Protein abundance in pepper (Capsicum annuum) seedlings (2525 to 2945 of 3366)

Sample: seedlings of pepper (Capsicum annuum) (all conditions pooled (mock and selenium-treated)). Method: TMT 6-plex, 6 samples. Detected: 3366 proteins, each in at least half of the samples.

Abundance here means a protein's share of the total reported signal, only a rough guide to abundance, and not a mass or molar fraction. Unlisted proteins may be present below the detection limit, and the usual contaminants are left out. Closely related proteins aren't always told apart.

gene,protein name,share (ppm)
T459_13483,"1,4-alpha-glucan-branching enzyme 1, chloroplastic/amyloplastic",70
T459_08262,MI domain-containing protein,70
T459_24403,Sucrose synthase,70
T459_08850,NECAP PHear domain-containing protein,70
T459_33096,Aminopeptidase P N-terminal domain-containing protein,70
T459_32164,Translation initiation factor 3 N-terminal domain-containing protein,70
T459_01203,"Glucan endo-1,3-beta-glucosidase 5",70
T459_33654,PLAC8 family protein,69
T459_26979,SLH domain-containing protein,69
T459_25902,Sulfoquinovosyl transferase SQD2,69
T459_29602,Cytochrome,69
T459_00717,FAD-binding domain-containing protein,69
T459_20573,Secologanin synthase,69
T459_28569,Protein Ycf2,69
T459_04502,Phosphoinositide phosphatase SAC7,69
T459_00864,Putative ADP-ribosylation factor GTPase-activating protein AGD8,69
T459_21722,Polyadenylate-binding protein-interacting protein 6-like,69
T459_01338,COP9 signalosome complex subunit 1,68
T459_32089,5-methylthioadenosine/S-adenosylhomocysteine nucleosidase 1,68
T459_24742,Gamma-glutamyl hydrolase,68
T459_29149,Putative inactive receptor kinase,68
T459_08079,Heat shock 70 kDa protein 8,68
T459_32615,Miraculin-like,68
T459_03157,UMP-CMP kinase 3,68
T459_13353,TLDc domain-containing protein,68
T459_18962,SNU114 homolog,68
T459_17976,"Tetrapyrrole-binding protein, chloroplastic",68
T459_01048,Ubiquinol oxidase,68
T459_06594,Peroxidase,68
T459_03136,Uric acid degradation bifunctional protein TTL,68
T459_13232,COP9 signalosome complex subunit 4,68
T459_26092,Serine/threonine protein phosphatase 2A regulatory subunit,67
T459_05049,40S ribosomal protein S25,67
T459_29275,Uncharacterized protein,67
T459_22129,Cation-transporting ATPase,67
T459_14513,Ubiquitin receptor RAD23c,67
T459_00826,NADH dehydrogenase [ubiquinone] 1 alpha subcomplex subunit 6,67
T459_21691,Glyoxysomal fatty acid beta-oxidation multifunctional protein MFP-a,67
T459_18469,Glycolipid transfer protein 1,67
T459_18349,NTF2 domain-containing protein,67
T459_34171,"NAD(P)H-quinone oxidoreductase subunit 1, chloroplastic",67
T459_12262,Caffeoyl-CoA O-methyltransferase,67
T459_27263,"Photosynthetic NDH subunit of lumenal location 2, chloroplastic",66
T459_28941,Elongation factor 1-alpha,66
T459_24348,Uncharacterized protein,66
T459_34129,Peptidase A1 domain-containing protein,66
T459_01401,SH3 domain-containing protein,66
T459_05991,ADP-ribosyl cyclase/cyclic ADP-ribose hydrolase,66
T459_27536,Single-stranded DNA binding protein Ssb-like OB fold domain-containing protein,66
T459_26920,"DNA-directed RNA polymerases II, IV and V subunit 3",66
T459_16551,Ran-binding protein 1-like protein b,66
T459_32116,Cold shock domain-containing protein 4,66
T459_13509,Monosaccharide-sensing protein 1,66
T459_28591,Copper ion binding protein,66
T459_18845,Carboxypeptidase,66
T459_05738,"DAG protein, chloroplastic",66
T459_22267,N-acetyltransferase domain-containing protein,66
T459_02265,Cleavage and polyadenylation specificity factor subunit 5,66
T459_18978,J domain-containing protein,66
T459_04040,Regulator of nonsense transcripts 1-like protein,65
T459_31150,SIS domain-containing protein,65
T459_21211,"Alpha,alpha-trehalose-phosphate synthase",65
T459_34117,60S ribosomal protein L22-2,65
T459_14145,Uncharacterized protein,65
T459_17758,LIM domain-containing protein WLIM1,65
T459_12267,ATPase AAA-type core domain-containing protein,64
T459_06592,BTB/POZ domain-containing protein,64
T459_28750,Glutaredoxin-C4,64
T459_27612,"Aldehyde dehydrogenase, mitochondrial",64
T459_03445,"6,7-dimethyl-8-ribityllumazine synthase",64
T459_12882,K Homology domain-containing protein,64
T459_29169,Peptidylprolyl isomerase,64
T459_28756,DNA-directed RNA polymerase II subunit RPB11,64
T459_08755,Small acidic protein-like domain-containing protein,64
T459_00378,Lysophospholipid acyltransferase 2,64
T459_34689,Ubiquitin-activating enzyme E1 1,64
T459_12407,Myb-like domain-containing protein,64
T459_18861,Putative plastid-lipid-associated protein 11,63
T459_33453,Putative phosphoinositide phosphatase SAC9,63
T459_06067,Plant intracellular Ras-group-related LRR protein 4,63
T459_13127,Serpin-ZX,63
T459_02742,"NifU-like protein 1, chloroplastic",63
T459_00941,"Tocopherol O-methyltransferase, chloroplastic",63
T459_32980,"Putative 3-hydroxyisobutyrate dehydrogenase-like 1, mitochondrial",63
T459_26324,Uncharacterized protein,63
T459_16201,"Protein kinase 2B, chloroplastic",63
T459_33957,Uncharacterized protein,62
T459_05603,GB1/RHD3-type G domain-containing protein,62
T459_33013,Alpha/beta hydrolase fold-3 domain-containing protein,62
T459_18389,J domain-containing protein,62
T459_00988,MOB kinase activator-like 1A,62
T459_15184,Folylpolyglutamate synthase,62
T459_22258,Cysteine synthase,62
T459_02844,ATP-dependent (S)-NAD(P)H-hydrate dehydratase,62
T459_22552,Peptidyl-prolyl cis-trans isomerase,62
T459_18415,Candidate cinnamic acid 4-hydroxylase,62
T459_07521,DNA/RNA-binding protein Alba-like domain-containing protein,62
T459_09132,Peroxisomal membrane protein 11-4,62
T459_05003,CSC1-like protein ERD4,62
T459_32926,Annexin,61
T459_12861,Symplekin,61
T459_26536,Cystathionine beta-lyase,61
T459_18580,Conserved oligomeric Golgi complex subunit 4,61
T459_33078,Nucleolar protein 56,61
T459_28692,Signal recognition particle receptor subunit beta,61
T459_18862,Replicase polyprotein 1ab,61
T459_08313,ABC transporter C family member 4,61
T459_23071,Putative glutathione S-transferase,61
T459_28606,60S ribosomal protein L10a,61
T459_27200,UVR domain-containing protein,61
T459_00261,Ubiquitin-conjugating enzyme E2 4,61
T459_21481,60S ribosomal protein L18a,60
T459_34149,Serine/threonine-protein phosphatase,60
T459_14007,Exocyst subunit Exo70 family protein,60
T459_01153,Poly [ADP-ribose] polymerase,60
T459_32446,Serine aminopeptidase S33 domain-containing protein,60
T459_26196,"Beta-fructofuranosidase, insoluble isoenzyme CWINV4",60
T459_31781,Long chain acyl-CoA synthetase 4,60
T459_21839,Mitogen-activated protein kinase,60
T459_16023,Protein phosphatase,60
T459_27855,"K(+) efflux antiporter 3, chloroplastic",60
T459_12754,"Protein CutA, chloroplastic",60
T459_25557,Phosphotransferase,60
T459_19675,Alpha-aminoadipic semialdehyde synthase,60
T459_00568,L-lactate dehydrogenase,59
T459_33392,60S ribosomal protein L44,59
T459_01913,Transmembrane emp24 domain-containing protein p24delta7,59
T459_11717,"4-hydroxy-tetrahydrodipicolinate synthase, chloroplastic",59
T459_33250,"Photosynthetic NDH subunit of lumenal location 3, chloroplastic",59
T459_05391,"Alpha,alpha-trehalose-phosphate synthase",59
T459_05433,MACPF domain-containing protein CAD1,59
T459_34330,"50S ribosomal protein L14, chloroplastic",59
T459_30179,UDP-arabinopyranose mutase 1,59
T459_10704,TPR repeat-containing thioredoxin TDX,59
T459_13649,Beta-glucosidase BoGH3B-like,58
T459_30505,J domain-containing protein,58
T459_30654,Translation initiation factor eIF2B subunit alpha,58
T459_34225,non-specific serine/threonine protein kinase,58
T459_30350,Calmodulin-binding transcription activator 3,58
T459_02883,ABC transporter C family member 4,58
T459_04413,4-alpha-glucanotransferase,58
T459_06104,Exosome complex exonuclease RRP44 homolog A,58
T459_18709,"Bifunctional dethiobiotin synthetase/7,8-diamino-pelargonic acid aminotransferase, mitochondrial",58
T459_15981,VOC domain-containing protein,58
T459_00134,UDP-glucose 4-epimerase 1,58
T459_35793,Putative UDP-glucose flavonoid 3-O-glucosyltransferase 3,58
T459_20931,Transmembrane emp24 domain-containing protein p24beta2,58
T459_31844,"Pullulanase 1, chloroplastic",58
T459_19303,Myosin-12,58
T459_24777,Conserved oligomeric Golgi complex subunit 5 helical domain-containing protein,58
T459_22367,AB hydrolase-1 domain-containing protein,57
T459_13952,Proteasome subunit beta type,57
T459_08255,Callose synthase 9,57
T459_21024,Calcium-dependent protein kinase 4,57
T459_33099,Agenet domain-containing protein,57
T459_22622,Cytokinin riboside 5-monophosphate phosphoribohydrolase,57
T459_22725,"Lipid phosphate phosphatase gamma, chloroplastic",57
T459_18470,Large ribosomal subunit protein eL14 domain-containing protein,57
T459_28898,"NADH dehydrogenase [ubiquinone] iron-sulfur protein 7, mitochondrial",57
T459_18360,40S ribosomal protein S8,57
T459_33347,"Protein TIC 22-like, chloroplastic",57
T459_07096,Methyltransferase type 11 domain-containing protein,57
T459_18583,Cullin-1,57
T459_34486,ESCRT-related protein CHMP1,57
T459_02523,DNA-directed RNA polymerase subunit,57
T459_28607,Cytochrome b-c1 complex subunit 9,57
T459_09694,Protein GPR107-like,57
T459_23068,UspA domain-containing protein,57
T459_13626,Uncharacterized protein,57
T459_02925,Superoxide dismutase,57
T459_04195,Ras-related protein Rab-5A,57
T459_06955,Mitochondrial outer membrane protein porin 1,57
T459_07316,Glycine-rich cell wall structural protein-like,57
T459_33022,Protein CYPRO4,57
T459_32457,YTH domain-containing family protein 1,56
T459_19767,"Thioredoxin-like 2, chloroplastic",56
T459_29807,F-box domain-containing protein,56
T459_32922,"Protein DCL, chloroplastic",56
T459_08218,Small nuclear ribonucleoprotein Sm D2,56
T459_17932,Inositol-tetrakisphosphate 1-kinase,56
T459_26781,Cytidyltransferase-like domain-containing protein,56
T459_20224,J domain-containing protein,56
T459_21743,RmlD-like substrate binding domain-containing protein,56
T459_11986,Protein CROWDED NUCLEI 1,56
T459_16081,"Acetyl-coenzyme A carboxylase carboxyl transferase subunit beta, chloroplastic",56
T459_16080,Photosystem II CP47 reaction center protein,56
T459_08308,Thiamine pyrophosphokinase,56
T459_31660,DUF3700 domain-containing protein,56
T459_06968,Aldose 1-epimerase,56
T459_33488,Longin domain-containing protein,55
T459_06300,U2 snRNP auxiliary factor large subunit,55
T459_06402,FG-GAP repeat-containing protein,55
T459_04732,Uncharacterized protein,55
T459_29758,5'-nucleotidase,55
T459_24343,Translation machinery-associated protein 22,55
T459_10537,Signal recognition particle 54 kDa protein,55
T459_14529,YTH domain-containing family protein 1,55
T459_02449,Protein transport protein SEC23,55
T459_08950,"ABC transporter D family member 2, chloroplastic",55
T459_13266,5'-nucleotidase domain-containing protein 4,55
T459_31481,Protein CER1-like 1,55
T459_17095,DNA/RNA-binding protein Alba-like domain-containing protein,55
T459_19235,Ectonucleotide pyrophosphatase/phosphodiesterase family member 3,55
T459_28786,Putative pyridoxal 5-phosphate synthase subunit PDX2,55
T459_16209,Maternal effect embryo arrest 59,55
T459_21179,Protein ACCUMULATION AND REPLICATION OF CHLOROPLASTS 3,54
T459_01808,Signal peptide peptidase 1,54
T459_27633,Uncharacterized protein,54
T459_06122,UPF0548 protein,54
T459_14562,AP-1 complex subunit gamma-1,54
T459_22177,Putative prefoldin subunit 4,54
T459_23505,Uncharacterized protein,54
T459_09822,"3-oxoacyl-[acyl-carrier-protein] synthase III, chloroplastic",54
T459_12956,Serine carboxypeptidase-like 17,54
T459_30298,Developmentally-regulated GTP-binding protein 1,54
T459_32235,RING-type domain-containing protein,54
T459_05481,Caffeoyl-CoA O-methyltransferase 1,54
T459_10221,HIPL2 protein,54
T459_30400,Photosystem II reaction center protein H,54
T459_19336,Ubiquinone biosynthesis protein,53
T459_34641,Proteasome subunit alpha type,53
T459_12896,GH10 domain-containing protein,53
T459_22574,HMA domain-containing protein,53
T459_06172,Acidic endochitinase pcht28,53
T459_31419,Putative plant SNARE 13,53
T459_13541,ABC1 atypical kinase-like domain-containing protein,53
T459_21392,Profilin,53
T459_33736,Putative transcription factor PosF21,53
T459_10967,Exocyst complex component EXO84B,53
T459_13877,Splicing factor 3B subunit 3,53
T459_34259,Transmembrane emp24 domain-containing protein p24delta5,53
T459_04246,Endoplasmic reticulum transmembrane protein,53
T459_16649,Cytochrome b5,53
T459_14872,Superkiller viralicidic activity 2-like 2,53
T459_23667,"3-ketoacyl-CoA thiolase 2, peroxisomal",53
T459_09731,NAC domain-containing protein 45,53
T459_08045,"Histone-lysine N-methyltransferase, H3 lysine-9 specific SUVH1",53
T459_27129,"Folate synthesis bifunctional protein, mitochondrial",52
T459_26426,Alkane hydroxylase MAH1-like,52
T459_05847,Vacuolar protein sorting-associated protein 28 homolog,52
T459_27246,ARF guanine-nucleotide exchange factor GNOM,52
T459_00635,Agenet domain-containing protein,52
T459_27142,Purple acid phosphatase,52
T459_11403,"Glucan endo-1,3-beta-glucosidase 5",52
T459_13421,CO(2)-response secreted protease,52
T459_15993,Mitochondrial import receptor subunit TOM40-1,52
T459_13858,Cytochrome,52
T459_20560,Uncharacterized protein,52
T459_34809,Synaptotagmin-5-like,52
T459_02059,"Chlorophyll a-b binding protein, chloroplastic",51
T459_05722,Protein HEAT-STRESS-ASSOCIATED 32,51
T459_14754,"Putative acyl-activating enzyme 17, peroxisomal",51
T459_01418,Arginine decarboxylase,51
T459_11504,Uncharacterized protein,51
T459_02307,UDP-D-apiose/UDP-D-xylose synthase 2,51
T459_30562,DEAD-box ATP-dependent RNA helicase 20,51
T459_18105,Vacuolar protein sorting-associated protein 24-like protein 1,50
T459_17142,Enoyl reductase (ER) domain-containing protein,50
T459_33413,BAT2 N-terminal domain-containing protein,50
T459_27754,K Homology domain-containing protein,50
T459_32817,"NAD(P)H-quinone oxidoreductase subunit H, chloroplastic",50
T459_33939,NAD-dependent epimerase/dehydratase domain-containing protein,50
T459_00328,Osmotin-like protein,50
T459_09203,Subtilisin-like protease SBT1.7,50
T459_31657,Pleiotropic drug resistance protein 3,50
T459_14281,NADH dehydrogenase [ubiquinone] 1 beta subcomplex subunit 7,50
T459_15982,Uncharacterized protein,50
T459_21041,Uncharacterized protein,50
T459_25142,1-aminocyclopropane-1-carboxylate synthase,50
T459_07159,Threonylcarbamoyl-AMP synthase,49
T459_28631,Protein TIC,49
T459_32512,Uncharacterized protein,49
T459_06903,Alpha-mannosidase,49
T459_15952,40S ribosomal protein S26,49
T459_29816,AT-hook motif nuclear-localized protein 1,49
T459_33491,Zinc finger ZPR1-type domain-containing protein,49
T459_13656,"Translation factor GUF1 homolog, chloroplastic",49
T459_23358,Tyrosine decarboxylase 1,49
T459_25220,Proteasome-associated protein ECM29 homolog,49
T459_29556,Aspartyl aminopeptidase,49
T459_09981,Alpha-galactosidase,49
T459_26991,GCF C-terminal domain-containing protein,49
T459_24353,"Lycopene epsilon cyclase, chloroplastic",48
T459_22196,Annexin,48
T459_25912,PAR1 protein,48
T459_13265,Jacalin-type lectin domain-containing protein,48
T459_33951,Eukaryotic translation initiation factor 3 subunit C,48
T459_09554,"ATP-dependent zinc metalloprotease FTSH 11, chloroplastic/mitochondrial",48
T459_24645,Calcineurin B-like protein 3,48
T459_18541,Auxin-binding protein 1,48
T459_03183,DnaJ homolog subfamily C member 17,48
T459_02446,DUF7705 domain-containing protein,48
T459_07799,Putative inorganic phosphate transporter 1-5,48
T459_22297,Mitochondrial import inner membrane translocase subunit TIM44-2,48
T459_33456,Tetraspanin-8,48
T459_27180,AB hydrolase-1 domain-containing protein,47
T459_32285,"Photosystem I reaction center subunit III, chloroplastic",47
T459_09022,Enoyl reductase (ER) domain-containing protein,47
T459_02741,Agenet domain-containing protein,47
T459_09393,Peroxidase,47
T459_00248,Golgin candidate 6,47
T459_20512,Chalcone-flavonone isomerase family protein,47
T459_33571,L-ascorbate oxidase-like protein,47
T459_07888,C2 domain-containing protein,47
T459_13918,Actin,47
T459_20804,Protein disulfide-isomerase 5-4,47
T459_03714,GDSL esterase/lipase At5g03980-like,47
T459_14521,AB hydrolase-1 domain-containing protein,47
T459_15631,ABC transporter B family member 11,47
PSD2,Phosphatidylserine decarboxylase proenzyme 2,46
T459_20761,Autophagy-related protein,46
T459_06254,Small nuclear ribonucleoprotein Sm D3,46
T459_32261,Serine/threonine-protein kinase TOR,46
T459_30936,RING-type domain-containing protein,46
T459_18740,"Preprotein translocase subunit SECY, chloroplastic",46
T459_24704,Tryptophan synthase,46
T459_08352,DCD domain-containing protein,46
T459_14848,Lecithin-cholesterol acyltransferase-like 1,46
T459_03327,Methionine aminopeptidase,46
T459_06453,LisH domain and HEAT repeat-containing protein KIAA1468 homolog,46
T459_08872,Histone H1,46
T459_01483,Nitroreductase domain-containing protein,46
T459_09183,"Protein LOW PSII ACCUMULATION 2, chloroplastic",46
T459_02007,"50S ribosomal protein L22, chloroplastic",46
T459_01605,Callose synthase 9,46
T459_22158,Renalase,46
T459_06640,LysM domain receptor-like kinase 4,46
T459_02587,Subtilisin-like protease SBT1.9,46
T459_07794,Cryptochrome-1,46
T459_17984,Protein farnesyltransferase/geranylgeranyltransferase type-1 subunit alpha,45
T459_22124,Protein SAD1/UNC-84 domain protein 2,45
T459_31398,Pectinesterase inhibitor domain-containing protein,45
T459_31824,Uncharacterized protein,45
T459_10041,Malate synthase,45
T459_08256,Callose synthase 1,45
T459_16401,Late embryogenesis abundant protein LEA-2 subgroup domain-containing protein,45
T459_04861,Nuclear transport factor 2,45
T459_29288,Putative mannitol dehydrogenase,45
T459_18289,"Phosphoserine phosphatase, chloroplastic",45
T459_14441,Purple acid phosphatase,45
T459_19266,Uncharacterized protein,45
T459_01539,Xaa-Pro dipeptidyl-peptidase-like domain-containing protein,45
T459_10520,Methyl-CpG-binding domain-containing protein 11,45
T459_04612,Patatin,45
T459_06280,RCC1-like domain-containing protein,45
T459_32573,Putative deoxyribonuclease TATDN1,45
T459_22752,Putative LRR receptor-like serine/threonine-protein kinase,45
T459_25610,Uncharacterized protein,45
T459_25640,"ATP-dependent zinc metalloprotease FTSH 3, mitochondrial",45
T459_08239,Putative pectinesterase/pectinesterase inhibitor 40,45
T459_10793,Peptidase M16 C-terminal domain-containing protein,45
T459_13655,Mg-protoporphyrin IX chelatase,45
T459_10937,Nuclear pore complex protein NUP35,45
T459_14842,Pre-mRNA-splicing factor ISY1-like protein,45
T459_15066,Zinc finger CCCH domain-containing protein 47,45
T459_22481,Calcineurin-like phosphoesterase domain-containing protein,44
T459_10276,non-specific serine/threonine protein kinase,44
T459_26716,Nicotinate-nucleotide pyrophosphorylase [carboxylating],44
T459_30149,Agmatine deiminase,44
T459_13869,Glycerol-3-phosphate acyltransferase 5,44
T459_23196,Clathrin light chain,44
rps8,"30S ribosomal protein S8, chloroplastic",44
T459_21991,Clu domain-containing protein,44
T459_05798,Vesicle-associated protein 4-2,44
T459_27661,Polygalacturonase At1g48100-like,43
T459_28203,Xanthine dehydrogenase 1,43
T459_04805,Glycosylphosphatidylinositol anchor attachment 1 protein,43
T459_33652,C2 domain-containing protein,43
T459_21528,Ultraviolet-B receptor UVR8,43
T459_01318,"Enoyl-CoA delta isomerase 1, peroxisomal",43
T459_12803,Proline iminopeptidase,43
T459_15280,Isopentenyl phosphate kinase,43
T459_17473,"N-alpha-acetyltransferase 16, NatA auxiliary subunit",43
T459_08905,Phosphoribulokinase/uridine kinase domain-containing protein,43
T459_17469,RanBD1 domain-containing protein,43
T459_02209,Serine/threonine-protein phosphatase,42
T459_01949,DUF3700 domain-containing protein,42
T459_28247,"Bifunctional riboflavin biosynthesis protein RIBA 1, chloroplastic",42
T459_12796,J domain-containing protein,42
T459_19324,Embryogenesis-associated protein EMB8,42
T459_18456,"Photosystem I reaction center subunit IV, chloroplastic",42
ycf4,Photosystem I assembly protein Ycf4,42
T459_21568,N6-adenosine-methyltransferase MT-A70-like,42
T459_01745,"Glucan endo-1,3-beta-glucosidase",42
T459_23051,Putative proteasome inhibitor,42
T459_28671,ATP-binding cassette sub-family F member 2,42
T459_21048,Putative LRR receptor-like serine/threonine-protein kinase,42
T459_20602,EF-hand domain-containing protein,42
T459_23621,Pre-mRNA-processing factor 39,42
T459_03112,Protein transport protein SEC23,41
T459_11032,Clavaminate synthase-like protein,41
T459_21969,PORR domain-containing protein,41
T459_19053,Defensin-like protein,41
T459_05589,Cleavage and polyadenylation specificity factor subunit 3,41
T459_31121,"Protein PAM68, chloroplastic",41
T459_32990,Lipoxygenase,41
T459_06630,Putative indole-3-acetic acid-amido synthetase GH3.8,41
T459_14079,40S ribosomal protein S27,41
T459_16631,Uncharacterized protein,41
T459_15260,Stress-response A/B barrel domain-containing protein,41
T459_06357,Transmembrane protein 53,41
T459_11045,GDSL esterase/lipase,41
T459_04845,Putative mitochondrial import receptor subunit TOM20,41
T459_20062,Diacylglycerol kinase,40
T459_23509,Regulatory-associated protein of TOR 1,40
T459_09985,40S ribosomal protein SA,40
T459_09026,Putative galactinol--sucrose galactosyltransferase 2,40
rpoB,DNA-directed RNA polymerase subunit beta,40
T459_27885,TBC1 domain family member 22B,40
T459_32153,Heavy metal-associated isoprenylated plant protein 26,40
T459_00152,Abscisic acid receptor PYL8,40
T459_05692,Endonuclease 4,40
T459_06907,B12D protein,40
T459_06284,Dammarenediol 12-hydroxylase,40
T459_03256,COP9 signalosome complex subunit 7,40
T459_21785,Cyclic nucleotide-binding domain-containing protein,40
T459_31156,TOG domain-containing protein,39
T459_01281,Putative gamma-glutamylcyclotransferase,39
T459_10699,Putative inactive receptor kinase,39
T459_00075,Nephrocystin-3,39
T459_00105,B2 protein,39